# CHGB Secretogranin-1, Sus scrofa

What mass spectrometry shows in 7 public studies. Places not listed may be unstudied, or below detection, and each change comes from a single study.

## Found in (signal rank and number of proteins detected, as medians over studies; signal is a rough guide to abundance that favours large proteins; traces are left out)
  cerebrospinal fluid  no. 23 of 740 (1 study)
  anterior pituitary cells  no. 230 of 6400 (1 study)
  cerebral cortex  no. 860 of 4600 (1 study)
  pancreas  no. 1500 of 6500 (2 studies, 830 to 2100)
  heart left ventricle  no. 1600 of 3500 (1 study)
  caudate nucleus  no. 2000 of 5100 (1 study)
  cecum  no. 2000 of 3500 (1 study)
  right ventricle  no. 2800 of 5000 (1 study)
  right atrium  no. 3100 of 5200 (1 study)
  left ventricle  no. 3100 of 5000 (1 study)
  left atrium  no. 3500 of 5200 (1 study)